**Sfxn2 – Sidoreflexin in Rattus norvegicus**

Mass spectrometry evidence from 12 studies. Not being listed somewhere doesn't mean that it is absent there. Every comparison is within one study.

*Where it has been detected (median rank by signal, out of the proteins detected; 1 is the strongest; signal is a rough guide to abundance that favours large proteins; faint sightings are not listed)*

- kidney tubules — #590 of 5900 (1 study)
- glomerulus — #1200 of 6200 (1 study)
- liver — #2000 of 3700 (5 studies, 1300 to 3600)
- kidney — #2900 of 7300 (3 studies, 1900 to 3100)
- submandibular gland — #2400 of 4700 (1 study)
- NR8383 cells — #4000 of 6000 (1 study)

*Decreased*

- angiotumoroids of primary rat breast tumor cells co-cultured with adipose-derived microvascular fragments in low-attachment culture vs spheroids of rat adipose-derived microvascular fragments grown in low-attachment culture; angiotumoroid (tumor cells plus microvascular fragments) vs microvascular fragment spheroid: 1.7x (n=4)
- membrane-enriched fraction of rat L6 myoblast cell line differentiated into myotubes; 3 days of differentiation vs undifferentiated myoblasts: 1.8x (n=3)
- membrane-enriched fraction of rat L6 myoblast cell line differentiated into myotubes; 7-day myotubes vs undifferentiated myoblasts: 2.8x (n=3)

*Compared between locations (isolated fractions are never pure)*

- Rattus norvegicus; tubules vs glomeruli, after ex vivo perifusion: 3.7x higher (n=3)